== ATP synthase subunit beta (atp5f1b), Xenopus tropicalis [Q6NWX0] ==

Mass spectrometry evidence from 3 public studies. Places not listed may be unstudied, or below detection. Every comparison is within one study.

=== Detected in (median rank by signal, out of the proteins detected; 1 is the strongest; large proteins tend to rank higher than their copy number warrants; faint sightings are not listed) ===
- toe tip: no. 30 of 2300 (1 study)
- back skin: no. 47 of 2100 (1 study)
- toe tip with claw: no. 50 of 2100 (1 study)
- stratum corneum: no. 130 of 290 (1 study)

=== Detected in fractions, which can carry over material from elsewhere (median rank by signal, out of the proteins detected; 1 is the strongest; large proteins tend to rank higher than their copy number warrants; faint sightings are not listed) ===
- skin, stratum corneum: no. 47 of 1200 (1 study)